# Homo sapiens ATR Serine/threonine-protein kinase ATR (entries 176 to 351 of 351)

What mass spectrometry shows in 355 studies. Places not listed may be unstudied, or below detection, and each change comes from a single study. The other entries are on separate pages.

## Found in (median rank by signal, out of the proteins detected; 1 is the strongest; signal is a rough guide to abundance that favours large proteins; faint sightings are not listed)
  patient-derived tumoroids	rank 4000 of 6600 (1 study)
  Huh7 cells (Homo sapiens with Severe acute respiratory syndrome coronavirus 2)	rank 4300 of 7600 (1 study)
  Jurkat cells	rank 4300 of 7500 (5 studies, 1100 to 6300)
  VCaP cells	rank 4000 of 6300 (2 studies, 3500 to 4500)
  LPS141 cells	rank 4600 of 8200 (1 study)
  293T cells	rank 4400 of 7600 (1 study)
  293T cells (Homo sapiens with Severe acute respiratory syndrome coronavirus 2)	rank 4400 of 7600 (1 study)
  BE(2)-C cells	rank 4400 of 7400 (1 study)
  ARPE-19 cells	rank 4600 of 8300 (1 study)
  HFFF-TERT fibroblasts (Homo sapiens with Human betaherpesvirus 5)	rank 4500 of 7800 (1 study)
  ovarian clear cell carcinoma cells	rank 4000 of 6100 (1 study)
  BT-549 cells	rank 4400 of 7200 (2 studies, 3700 to 5000)
  Flp-In 293 cells	rank 4500 of 7700 (1 study)
  cardiac organoids	rank 4200 of 6600 (1 study)
  HepG2 cells	rank 4600 of 7800 (9 studies, middle half 3900 to 5400)
  gastric cancer cell lines	rank 4600 of 7500 (1 study)
  HEK293 Flp-In cells	rank 4900 of 8400 (1 study)
  A673 cells	rank 4300 of 6300 (1 study)
  cancer-associated fibroblasts	rank 4300 of 6400 (1 study)
  iPSC-derived endothelial cells	rank 4400 of 6700 (1 study)
  WM239A cells	rank 4600 of 7100 (1 study)
  SK-MEL-2 cells	rank 4400 of 6600 (1 study)
  HUVEC	rank 4800 of 7700 (2 studies, 3300 to 6200)
  CD8+ CAR-T cells	rank 4400 of 6400 (1 study)
  Huh7 cells (Homo sapiens with SARS coronavirus)	rank 4400 of 6500 (1 study)
  QBI-293 cells	rank 4600 of 7000 (1 study)
  iPSC-derived cardiac cells	rank 4500 of 6800 (1 study)
  LNCaP AI cells	rank 4500 of 6700 (1 study)
  SK-MEL-147 cells	rank 4900 of 8000 (1 study)
  A549-ACE2 cells (Homo sapiens with Severe acute respiratory syndrome coronavirus 2)	rank 4400 of 6300 (1 study)
  iPSC-derived midbrain progenitor cells	rank 4500 of 6700 (1 study)
  CD4+ T cells	rank 4900 of 7700 (1 study)
  dermal microvascular endothelial cells	rank 4500 of 6500 (1 study)
  fibroblasts (Homo sapiens with human cytomegalovirus)	rank 4600 of 6600 (1 study)
  HT-29 cells	rank 5400 of 9100 (3 studies, 3000 to 5900)
  NCI-H2030 cells	rank 5000 of 7900 (1 study)
  lung	rank 5300 of 8800 (1 study)
  colon goblet cells	rank 4700 of 6800 (1 study)
  lentoid bodies	rank 5300 of 8700 (1 study)
  Merkel cell carcinoma xenograft tumor (Homo sapiens with Mus musculus)	rank 5900 of 11000 (1 study)
  induced neurons	rank 5100 of 8000 (2 studies, 4100 to 6200)
  KM12C cells	rank 4700 of 6800 (1 study)
  embryoid bodies	rank 4900 of 7200 (1 study)
  prostate cancer cells	rank 5700 of 9600 (1 study)
  A-498 cells	rank 5000 of 7400 (1 study)
  iPSC-derived retinal pigment epithelium	rank 5100 of 7600 (1 study)
  MCF7 and T47D cells	rank 5100 of 7400 (1 study)
  PC-3 cells	rank 5200 of 7600 (3 studies, 4900 to 5800)
  ovarian tumor	rank 5100 of 7300 (1 study)
  SK-N-BE(2) cells	rank 5200 of 7600 (1 study)
  head and neck squamous cell carcinoma tumor	rank 5700 of 9200 (1 study)
  valve interstitial cells	rank 5300 of 7600 (1 study)
  SEM cells	rank 5500 of 8100 (1 study)
  LP-1 cells	rank 5600 of 8100 (1 study)
  iPSC-derived cardiomyocytes	rank 6600 of 11000 (1 study)
  brain endothelial cells	rank 5900 of 8500 (1 study)

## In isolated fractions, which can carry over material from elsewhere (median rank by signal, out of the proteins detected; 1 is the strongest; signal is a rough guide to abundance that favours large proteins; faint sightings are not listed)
  SHEP21N cells, membranes	rank 420 of 3200 (1 study)
  Huh7 cells, nucleus	rank 900 of 4200 (1 study)
  HCT116 cells, nucleus	rank 1100 of 4700 (1 study)
  metastatic melanoma tissue, extracellular vesicles	rank 1400 of 6000 (1 study)

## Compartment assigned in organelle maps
  nucleus	U2OS cells, NCI-H1975 cells, Flp-In 293 cells, HEK293 cells
  nucleosol	HCC827 cells, NCI-H322 cells

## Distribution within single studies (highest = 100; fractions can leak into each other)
  HCC1599 cells 100, MDA-MB-231 cells 67, HCC2157 cells 66, BT-549 cells 63, down to SUM185PE cells 43
  RKO cells 100, HT-29 cells 54, induced pluripotent stem cells 48
  KYSE-270 cells 100, SU.86.86 cells 63, COR-L24 cells 23, TT cells 2
  HEK293T cells 100, HCT116 cells 96, RPE1 cells 61, U2OS cells 45
  NCI-H1975 cells 100, A431 cells 84, BLM cells 64, SK-MEL-2 cells 52, down to MCF7 cells 27
  PANC-1 cells 100, MIA PaCa-2 cells 92, AsPC-1 cells 77, Panc 10.05 cells 59, down to SW1990 cells 53
  fractions of MDA-MB-231 cells: small extracellular vesicles 100, large extracellular vesicles 36, motile vesicles 21, blebbisomes 20

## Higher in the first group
  EBV infection (2 days) vs uninfected — primary B cells isolated from human peripheral blood and cultured — 1.5-fold (n=3)
  EBV infection (4 days) vs uninfected — primary B cells isolated from human peripheral blood and cultured — 2.1-fold (n=3)
  EBV infection (7 days) vs uninfected — primary B cells isolated from human peripheral blood and cultured — 2-fold (n=3)
  EBV infection (14 days) vs uninfected — primary B cells isolated from human peripheral blood and cultured — 1.7-fold (n=3)
  EBV infection (28 days) vs uninfected — primary B cells isolated from human peripheral blood and cultured — 1.5-fold (n=3)
  BRG1 knockout after 8 months vs early time point — human HCT116 colorectal cancer cells — 1.3-fold (n=2)
  HCMV infection (72 h) vs mock, in ZAP knockout cells — human HFF-1 foreskin fibroblasts — quantified only in KO HCMV 72h (n=4)
  iPSC 201B7 vs parental dermal fibroblasts — human induced pluripotent stem cells 201B7 vs human dermal fibroblasts HDF1388 in culture — 2.9-fold (n=3)
  chronic BRAF-inhibitor resistant vs parental, both DMSO-treated — human K029A melanoma cells — 1.4-fold (n=3)
  LNCaP prostate cancer cells vs benign RWPE-1 cells, both in MEM — human LNCaP prostate cancer cells vs human RWPE-1 benign prostate epithelial cells — 1.6-fold (n=3)
  ONECUT2 induction with doxycycline vs uninduced — human NCI-H510 small cell lung cancer cells with doxycycline-inducible ONECUT2 — 6.4-fold (n=4)
  2% DMSO vs N2B27 medium without DMSO — human naive pluripotent stem cells differentiated in 2D culture toward trophectoderm — 1.8-fold
  TBXT-inhibiting DARPin D4 vs control DARPin E3_5, both with non-targeting sgRNA — human UM-Chor1 chordoma cells expressing Cas9 — 1.8-fold (n=3)

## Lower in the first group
  PR8 wild-type influenza A virus infection vs mock — human A549 cells — quantified only in mock (n=6)
  cortical organoids (IDMA medium) vs undifferentiated iPSCs — 10-week cortical organoids differentiated from human induced pluripotent stem cells vs human induced pluripotent stem cells (UCLiOO017-A-1 line) — quantified only in iPSC (n=3)
  covalent PIN1 inhibitor CL41 vs DMSO — cultured human cells — 1.3-fold (n=2)
  STM METTL3 inhibitor vs DMSO — cultured human cells — 1.5-fold (n=4)
  DAP5 shRNA knockdown vs non-targeting shRNA — human H9 embryonic stem cells grown on Matrigel after passage on mouse feeder fibroblasts — 5.3-fold (n=4)
  CB039 (24 h) vs DMSO — human HCT-116 colon cancer cells — 1.5-fold (n=4)
  indisulam (24 h) vs DMSO — human HCT116 cells — 1.7-fold (n=6)
  chronic heat stress 39 °C for 1 day vs 37 °C, wild type — human HEK293T cells — 1.7-fold (n=3)
  chronic heat stress 39 °C for 4 days vs 37 °C, wild type — human HEK293T cells — 2.2-fold (n=3)
  chronic heat stress 39 °C for 1 day vs 37 °C, Hsp90α knockout — human HEK293T cells — 1.6-fold (n=3)
  chronic heat stress 39 °C for 4 days vs 37 °C, Hsp90α knockout — human HEK293T cells — 2.9-fold (n=3); this study has 2 more such comparisons
  miR-940 overexpression vs control pre-miR transfection — human HT-1080 fibrosarcoma cells — 2.4-fold (n=4)
  DMAG-17 (3 days) vs untreated — proliferative early-passage human IMR90 lung fibroblasts — 2.6-fold (n=3)
  serum starvation (0.01% FBS, 1 day) vs complete medium — proliferative early-passage human IMR90 lung fibroblasts — 1.6-fold (n=3)
  Ngn2-induced neurons (18 days) vs hiPSCs — human hiPSC-derived Ngn2-induced neurons vs human hiPSCs — 2-fold (n=2)
  day 6 vs day 0 of neuronal differentiation — H9 human embryonic stem cells differentiating into induced neurons by NGN2 induction — 1.3-fold (n=2)
  day 8 vs day 0 of neuronal differentiation — H9 human embryonic stem cells differentiating into induced neurons by NGN2 induction — 1.9-fold (n=2)
  day 10 vs day 0 of neuronal differentiation — H9 human embryonic stem cells differentiating into induced neurons by NGN2 induction — 2.2-fold (n=2)
  day 12 vs day 0 of neuronal differentiation — H9 human embryonic stem cells differentiating into induced neurons by NGN2 induction — 2.2-fold (n=2)
  day 7 of neuronal induction vs undifferentiated iPSCs — human iPSC-derived cells carrying doxycycline-inducible NGN2, cultured feeder-free — 3.8-fold (n=3)
  day 14 of neuronal induction vs undifferentiated iPSCs — human iPSC-derived cells carrying doxycycline-inducible NGN2, cultured feeder-free — 3.5-fold (n=3)
  day 60 vs day 5 of maturation, wild type — human iPSC-derived cardiomyocytes — 8.5-fold (n=3)
  day 60 vs day 5 of maturation, cTnC D65A mutant — human iPSC-derived cardiomyocytes — 4.7-fold (n=3)
  iPSC-derived endothelial cells (day 21) vs undifferentiated iPSCs — human iPSC-derived endothelial cells vs human induced pluripotent stem cells — 2.2-fold (n=3)
  day 17 of differentiation vs day 0 — human induced pluripotent stem cells differentiated into keratinocytes in culture — 2.1-fold (n=5)
  day 7 of neuronal differentiation vs undifferentiated iPSCs — human KOLF2.1J iPSCs differentiated into neurons in culture — 5.9-fold (n=5)
  day 10 of neuronal differentiation vs undifferentiated iPSCs — human KOLF2.1J iPSCs differentiated into neurons in culture — 7.2-fold (n=5)
  day 14 of neuronal differentiation vs undifferentiated iPSCs — human KOLF2.1J iPSCs differentiated into neurons in culture — 9.9-fold (n=5)
  day 21 of neuronal differentiation vs undifferentiated iPSCs — human KOLF2.1J iPSCs differentiated into neurons in culture — 6.1-fold (n=5)
  day 28 of neuronal differentiation vs undifferentiated iPSCs — human KOLF2.1J iPSCs differentiated into neurons in culture — 4.3-fold (n=5)
  day 4 of differentiation vs day 0 iPSCs — human Ff-I01 iPSCs differentiated into hepatocyte-like cells in 2D culture — 1.5-fold (n=2)
  day 7 of differentiation vs day 0 iPSCs — human Ff-I01 iPSCs differentiated into hepatocyte-like cells in 2D culture — 2.1-fold (n=3)
  day 9 of differentiation vs day 0 iPSCs — human Ff-I01 iPSCs differentiated into hepatocyte-like cells in 2D culture — 1.6-fold (n=3)
  day 11 of differentiation vs day 0 iPSCs — human Ff-I01 iPSCs differentiated into hepatocyte-like cells in 2D culture — 1.9-fold (n=3)
  day 13 of differentiation vs day 0 iPSCs — human Ff-I01 iPSCs differentiated into hepatocyte-like cells in 2D culture — 2-fold (n=3)
  differentiation day 4 (96 h) vs proliferating myoblasts (day -1) — immortalized human KM155C25 skeletal muscle satellite cells — 1.4-fold (n=3)
  10 nM R1881 vs ethanol vehicle — human LNCaP cells grown in charcoal-stripped serum medium — 2.4-fold (n=3)
  day 15 of differentiation vs day 0, wild type — human LUHMES cells differentiated towards neurons in culture — 3.6-fold (n=3)
  day 59 duct-like organoids vs day 13 pancreatic progenitors — pancreatic cells differentiated in vitro from human embryonic stem cell line HUES8 — 1.7-fold (n=3)
  compound T (48 h) vs DMSO — human PC3 cells — 2.5-fold (n=3)
  day 3 vs day 0 of neuronal induction, 2D culture — human ReNcell neural stem cells differentiated into neurons — 1.7-fold (n=2)
  day 8 vs day 0 of neuronal induction, 2D culture — human ReNcell neural stem cells differentiated into neurons — 2.1-fold (n=2)
  day 18 vs day 0 of neuronal induction, 2D culture — human ReNcell neural stem cells differentiated into neurons — 2-fold (n=2)
  day 3 vs day 0 of neuronal induction, 3D culture — human ReNcell neural stem cells differentiated into neurons — 1.6-fold (n=2); this study has 2 more such comparisons
  10 µM TBBPA vs DMSO (4 days) — in vitro differentiated human SGBS adipocytes — 1.7-fold (n=4)
  10 µM TCBPA vs DMSO (8 days) — in vitro differentiated human SGBS adipocytes — 1.5-fold (n=4)
  differentiated vs undifferentiated, wild type — human SH-SY5Y neuroblastoma cells — 3.5-fold (n=3)
  differentiation for 10 days vs undifferentiated, wild type — human SH-SY5Y neuroblastoma cells — 1.6-fold (n=3)
  MZ1-resistant vs parental — human SUM159 breast cancer cells — 2.9-fold (n=4)
  H2O2 (60 min) vs untreated — chromatin fraction of human U2OS cells — 1.9-fold (n=4)
  EL133 vs DMSO — human U2OS cells — 1.6-fold (n=4)

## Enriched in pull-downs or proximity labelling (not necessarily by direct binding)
  ARNTL pull-down vs IgG, enzalutamide-resistant 42D cells — RIME pull-downs from human 42D enzalutamide-resistant prostate cancer cells — quantified only in ARNTL 42D (n=4)
  RAF1 catalytic domain-TurboID vs GFP-TurboID, both amino acid starved for 30 min — streptavidin pull-downs of biotinylated proteins from human cells with doxycycline-inducible TurboID fusions — 2-fold (n=3)
  guanidine-extracted ECM-enriched fraction vs tissue lysis buffer soluble fraction — engineered vascular tissues (fibrin-based 3D hydrogels) from primary human aortic smooth muscle cells, deglycosylated — 5.4-fold (n=7)
  RPAP3 BioID vs EGFP BioID, with FBS — streptavidin pull-downs of BioID-labelled proteins from human Flp-In T-REx 293 cells — quantified only in RPAP3 FBS (n=3)
  STIM1-GFP pull-down vs GFP alone — anti-GFP pull-downs from whole cell lysates of human HEK293 cells — quantified only in WCL STIM1-GFP (n=3)
  inactive ARL5A (T30N) bait vs BioID2 alone — NeutrAvidin pull-downs of biotinylated proteins from human HEK293T cells expressing mitochondria-targeted BioID2 fusions — 2.2-fold (n=3)
  ZBTB11-GFP pull-down vs GFP alone — anti-GFP chromatin pull-downs from human HEK293T cells with doxycycline-induced GFP-tagged protein — quantified only in ZBTB11-GFP (n=2)
  ZBTB7A-GFP pull-down vs GFP alone — anti-GFP chromatin pull-downs from human HEK293T cells with doxycycline-induced GFP-tagged protein — quantified only in ZBTB7A-GFP (n=2)
  FAM134B BiCAP pull-down vs control vector pull-down — anti-GFP BiCAP pull-downs from human HEK293T cells co-expressing V1 and V2 constructs — 2.7-fold (n=3)
  lysosomal APEX2 (LAMP1) vs cytosolic APEX2 (NES) — streptavidin pull-downs of APEX2-biotinylated proteins from human HEK293T cells — 4-fold (n=3)
  Flag-UBL3 pull-down vs Flag empty vector — anti-FLAG pull-downs from human MDA-MB-231 cells — 28-fold (n=3)
  Flag-UBL3 pull-down vs Flag-UBL3 C113/114A mutant pull-down — anti-FLAG pull-downs from human MDA-MB-231 cells — 31-fold (n=3)
  anti-KMT9α pull-down vs rabbit IgG — anti-rabbit IgG and antibody pull-downs from human PC-3M prostate cancer cells — quantified only in KMT9α IP (n=3)

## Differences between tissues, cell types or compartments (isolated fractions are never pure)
  cultured fibroblasts vs cultured keratinocytes — Homo sapiens — 38-fold higher (n=5)
  exomeres vs extracellular vesicle pellet, 2D culture — conditioned medium of human DiFi colorectal cancer cells — quantified only in EV pellet 2D (n=3)
  supermeres vs extracellular vesicle pellet, 2D culture — conditioned medium of human DiFi colorectal cancer cells — quantified only in EV pellet 2D (n=3)
  nuclear fraction vs cytoplasmic fraction — Homo sapiens HEK293F cells — 3.5-fold higher (n=4)
  KURAMOCHI vs NIHOVCAR3 cells — Homo sapiens — 1.9-fold lower (n=6)
  MoVes vs small EVs — extracellular vesicles from human MDA-MB-231 breast cancer cells — 4.5-fold lower (n=3)
  RKO cells vs iPSCs — Homo sapiens — 2.1-fold higher (n=3)

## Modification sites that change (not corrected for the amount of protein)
  S435 phosphorylation (Q13535): 30 min anti-IgM stimulation vs unstimulated, both with DMSO solvent — human BL-2 Burkitt lymphoma cells — 1.6-fold higher (n=2)
  S435 phosphorylation (Q13535): 10% serum (10 min) vs untreated — human BT-474 cells — 1.8-fold higher (n=4)
  S435 phosphorylation (Q13535): 10% serum (10 min) vs untreated — human DLD-1 cells — 2.9-fold higher (n=4)
  S435 phosphorylation (Q13535): MRTX1257 (72 h) vs DMSO — human NCI-H358 lung cancer cells — 1.5-fold lower (n=4)
  S435 phosphorylation (Q13535): 10% serum (10 min) vs untreated — human HaCaT cells — 4.4-fold higher (n=4)
  S435 phosphorylation (Q13535): Salmonella infection (30 min) vs uninfected — human HCT116 cells — 2.2-fold higher (n=3)
  S435 phosphorylation (Q13535): Salmonella infection (2 h) vs uninfected — human HCT116 cells — 1.6-fold higher (n=3)
  S435 phosphorylation (Q13535): MK2206 Akt inhibitor vs DMSO, both with IGF1 — human HEK293 cells — 1.5-fold lower (n=3)
  S435 phosphorylation (Q13535): glucagon vs vehicle — human hepatocellular carcinoma cells, phosphopeptide-enriched — 3.1-fold higher (n=4)
  S435 phosphorylation (Q13535): MRTX1257 (24 h) vs DMSO — human MIA PaCa-2 pancreatic cancer cells — 1.3-fold lower (n=4)
  S435 phosphorylation (Q13535): 10% serum (10 min) vs untreated — human ML-1 cells — 3.1-fold higher (n=4)
  S435 phosphorylation (Q13535): cisplatin for 24 h vs untreated, V5 control cells — human OVCAR5 ovarian cancer cells — quantified only in V5 cisplatin 24h (n=4)
  S435 phosphorylation (Q13535): cisplatin for 24 h vs untreated, V5-CT45 cells — human OVCAR5 ovarian cancer cells — quantified only in CT45 cisplatin 24h (n=4)
  S435 phosphorylation (Q13535): vvDD-IL2 vaccinia virus infection vs mock — human PANC-1 pancreatic carcinoma cells — 1.4-fold higher (n=4)
  S435 phosphorylation (Q13535): kinase-dead DYRK1A(K188R)-SFB vs wild-type DYRK1A-SFB overexpression — human RPE-1 retinal pigment epithelial cells — 1.5-fold higher (n=4)
  S435 phosphorylation (Q13535): additional 10% serum (10 min) vs untreated — human SU-DHL-4 cells — 1.9-fold higher (n=4)
  S435 phosphorylation (Q13535): LB-100 (4 µM, 12 h) vs untreated — human SW-480 colorectal adenocarcinoma cells — 2-fold higher (n=4)
  S436 phosphorylation (Q13535): 10% serum (10 min) vs untreated — human DLD-1 cells — 11-fold higher (n=4)
  S436 phosphorylation (Q13535): SCF (8 min) vs untreated — human skin-derived mast cells cultured from skin — quantified only in SCF 8 min (n=3)
  S436 phosphorylation (Q13535): SCF (8 min) vs untreated — human skin-derived mast cells cultured from foreskin tissue — quantified only in SCF 8 min (n=3)
  S437 phosphorylation (Q13535): MK2206 Akt inhibitor vs DMSO, both with IGF1 — human HEK293 cells — 1.8-fold lower (n=3)
  S437 phosphorylation (Q13535): vvDD-IL2 vaccinia virus infection vs mock — human PANC-1 pancreatic carcinoma cells — 1.4-fold higher (n=4)
  T1989 phosphorylation (Q13535): MRTX1257 (72 h) vs DMSO — human NCI-H358 lung cancer cells — 1.7-fold lower (n=4)